**Fam3d (Protein FAM3D) in Mus musculus**

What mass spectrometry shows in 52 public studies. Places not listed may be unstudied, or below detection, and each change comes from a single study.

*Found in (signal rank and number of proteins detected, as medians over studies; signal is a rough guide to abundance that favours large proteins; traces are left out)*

intestinal epithelial cells; no. 91 of 7300 (1 study)
tear fluid; no. 110 of 1300 (2 studies, 89 to 120)
colon epithelium (Mus musculus with Citrobacter rodentium); no. 250 of 6300 (1 study)
large intestine; no. 300 of 7300 (1 study)
colon epithelial cells; no. 270 of 5800 (4 studies, 92 to 440)
intestinal crypts; no. 220 of 3800 (2 studies, 96 to 350)
gastric epithelial cells; no. 280 of 4400 (1 study)
colon enterocytes; no. 220 of 1500 (1 study)
colon secretory progenitor cells; no. 200 of 1100 (1 study)
colon; no. 370 of 3300 (12 studies, middle half 330 to 420)
distal colon; no. 520 of 6000 (1 study)
submandibular gland; no. 480 of 3900 (1 study)
proximal colon; no. 660 of 5900 (1 study)
colon absorptive progenitor cells; no. 360 of 1600 (1 study)
saliva; no. 510 of 2700 (1 study)
Paneth cells (Mus musculus with Salmonella enterica); no. 670 of 4600 (1 study)
Paneth cells; no. 680 of 4600 (1 study)
prostate; no. 670 of 3100 (2 studies, 620 to 710)
colonic mucus; no. 470 of 1500 (1 study)
afferent mesenteric lymph; no. 220 of 330 (1 study)
colon (Mus musculus with Citrobacter rodentium); no. 840 of 4700 (1 study)
stomach; no. 1200 of 7700 (3 studies, 750 to 2700)
intestine; no. 1300 of 7800 (2 studies, 1000 to 1600)
cecum; no. 1000 of 4200 (1 study)
colon crypt stem cells; no. 710 of 1600 (1 study)
feces (microbial community with Mus musculus); no. 500 of 750 (1 study)
colon tuft cells; no. 570 of 830 (1 study)
sperm; no. 1200 of 3800 (2 studies, 1200 to 1300)
intestinal crypt (Paneth cell-enriched); no. 650 of 1000 (1 study)
small intestine; no. 1800 of 6900 (1 study)
cecal submucosal edema; no. 1100 of 2100 (1 study)
small intestine epithelium; no. 1600 of 4200 (2 studies, 1000 to 2200)
lacrimal gland; no. 970 of 1500 (1 study)
sublingual gland; no. 1600 of 3900 (1 study)
jejunum; no. 2000 of 5400 (3 studies, 1500 to 2500)
ileum; no. 2300 of 6100 (1 study)
pancreatic cancer organoids; no. 3100 of 5100 (1 study)
testis; no. 5000 of 8400 (1 study)

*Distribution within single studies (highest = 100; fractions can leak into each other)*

large intestine 100, stomach 26, small intestine 6

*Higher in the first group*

EpCAM+ colonic epithelial cells sorted from distal colon of C57BL/6 mice; wild-type C. rodentium-attached cells (6 dpi) vs uninfected: 1.5-fold (n=3)
EpCAM+ colonic epithelial cells sorted from distal colon of C57BL/6 mice; CRM12 C. rodentium-attached cells (6 dpi) vs uninfected: 1.5-fold (n=3)
tear fluid of C57BL/6 mice; female vs male, in aged mice: 2.9-fold (n=9)
24 h urine collections from adult LRP2(fl/fl);apoE-Cre mice; proximal tubule megalin deletion vs Cre-negative control, before cardiac arrest and CPR: 3.8-fold (n=2)

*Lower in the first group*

colon of adult C57BL/6 mice; DSS-induced colitis vs healthy control: 1.7-fold (n=2)
isolated colonic epithelial cells of mice; epithelial Dhps deletion vs floxed control, both infected with Citrobacter rodentium: 1.8-fold (n=3)
tear fluid of C57BL/6 mice; aged vs young, in males: 3.3-fold (n=11)
tear fluid of C57BL/6 mice; female vs male, in young mice: 3-fold (n=9)

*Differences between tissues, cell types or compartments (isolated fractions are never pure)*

Mus musculus; secretory progenitors and deep crypt secretory cells vs stem cells: 5.9-fold higher (n=3)
Mus musculus; tuft cells vs secretory progenitors and deep crypt secretory cells: 3.8-fold lower (n=3)
Mus musculus; cTECs vs mTECs: 3.7-fold lower (n=3)